Title: ABCD1 (ATP binding cassette subfamily D member 1), Sus scrofa

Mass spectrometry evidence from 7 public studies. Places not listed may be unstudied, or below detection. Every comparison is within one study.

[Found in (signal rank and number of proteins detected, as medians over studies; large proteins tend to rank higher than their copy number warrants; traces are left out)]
granulosa cells	#2000 of 3700 (2 studies, 1200 to 2700)
duodenum	#2300 of 3500 (1 study)
endometrium	#3000 of 5100 (1 study)
liver	#3400 of 5600 (1 study)
lung	#3900 of 6100 (1 study)
pancreatic ductal organoids	#5700 of 8300 (1 study)